## XP_020934835.1 – bisphosphoglycerate mutase in Sus scrofa

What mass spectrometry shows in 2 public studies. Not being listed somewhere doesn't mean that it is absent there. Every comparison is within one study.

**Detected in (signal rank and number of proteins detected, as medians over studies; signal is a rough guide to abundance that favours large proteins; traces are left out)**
biceps femoris muscle; rank 480 of 910 (1 study)
triceps brachii muscle; rank 530 of 950 (1 study)
skeletal muscle; rank 1200 of 2100 (1 study)

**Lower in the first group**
skeletal muscle of domestic pigs; DMD exon 52 deletion vs wild type, older than 6 months: 3.3× (n=2)